Title: Probable tRNA sulfurtransferase (thiI), Streptococcus pyogenes

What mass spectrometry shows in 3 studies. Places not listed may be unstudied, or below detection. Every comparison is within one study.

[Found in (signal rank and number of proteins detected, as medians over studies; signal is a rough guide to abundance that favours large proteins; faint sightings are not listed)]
• cultured cells — rank 540 of 1200 (3 studies, 480 to 590)

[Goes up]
• Streptococcus pyogenes strain PS006 cells | human serum vs RPMI medium, 2 h | 1.8× (n=6)

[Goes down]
• Streptococcus pyogenes SF370 (M1 GAS) cells grown in THY medium | yebC deletion vs wild type, mid-logarithmic phase | 1.6× (n=3)
• Streptococcus pyogenes SF370 (M1 GAS) cells grown in THY medium | yebC deletion vs yebC-complemented deletion strain, mid-logarithmic phase | 1.6× (n=3)